## Zinc finger protein 805 (ZNF805), Homo sapiens [Q5CZA5]

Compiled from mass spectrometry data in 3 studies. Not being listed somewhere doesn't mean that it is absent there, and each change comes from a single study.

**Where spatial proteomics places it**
- nucleus [NCI-H1568 cells, NCI-H1975 cells, NCI-H2009 cells]

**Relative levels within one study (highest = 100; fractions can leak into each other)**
- PF-382 cells 100, P12-ICHIKAWA cells 93, COG-LL-394h cells 84, COG-LL-355h cells 82, down to 697 cells 19

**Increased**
- covalent PIN1 inhibitor CL41 vs DMSO — cultured human cells — 1.4-fold (n=2)
- IFN-γ (48 h) vs no IFN-γ, both with negative control siRNA — human NCI-H1944 lung adenocarcinoma cells — 1.4-fold (n=3)